# Rattus norvegicus Ras association domain family member 8 (Rassf8) [A0A0G2K0F4]

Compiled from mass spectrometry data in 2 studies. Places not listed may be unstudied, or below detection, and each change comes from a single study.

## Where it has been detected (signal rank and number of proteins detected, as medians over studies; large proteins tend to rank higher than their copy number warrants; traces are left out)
- glomerulus — #3100 of 6200 (1 study)
- kidney tubules — #3800 of 5900 (1 study)
- INS-1E cells — #5100 of 10000 (1 study)

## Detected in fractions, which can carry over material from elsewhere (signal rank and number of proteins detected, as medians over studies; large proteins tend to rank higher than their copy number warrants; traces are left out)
- INS-1E cells, nucleus — #1700 of 9300 (1 study)

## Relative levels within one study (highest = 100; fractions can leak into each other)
- fractions of INS-1E cells: nucleus 100, whole 13, cytoplasm 10, membranes 8

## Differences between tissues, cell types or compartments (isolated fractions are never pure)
- cytoplasm vs total lysate, in Rattus norvegicus INS-1E cells: 1.6× lower (n=3)
- membrane fraction vs total lysate, in Rattus norvegicus INS-1E cells: 2× lower (n=3)
- nucleus vs total lysate, in Rattus norvegicus INS-1E cells: 7× higher (n=3)